## Mycobacterium tuberculosis Nucleoid-associated protein Rv3716c (Rv3716c)

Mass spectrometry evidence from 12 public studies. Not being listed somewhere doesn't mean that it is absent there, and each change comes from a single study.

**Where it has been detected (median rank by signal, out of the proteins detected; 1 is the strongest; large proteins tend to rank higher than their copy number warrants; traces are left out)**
• cultured cells — no. 190 of 2000 (11 studies, middle half 100 to 500)

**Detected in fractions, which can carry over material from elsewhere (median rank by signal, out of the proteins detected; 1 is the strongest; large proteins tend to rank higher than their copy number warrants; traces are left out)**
• cultured cells, culture medium — no. 48 of 780 (1 study)

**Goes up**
• acid stress pH 4.5 vs pH 6.5 [culture filtrate of Mycobacterium tuberculosis clinical isolate S169 cultures]: 2.2× (n=3)

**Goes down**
• zinc-limited vs zinc-replete medium [Mycobacterium tuberculosis H37Rv cultures in Sauton's medium]: 2× (n=3)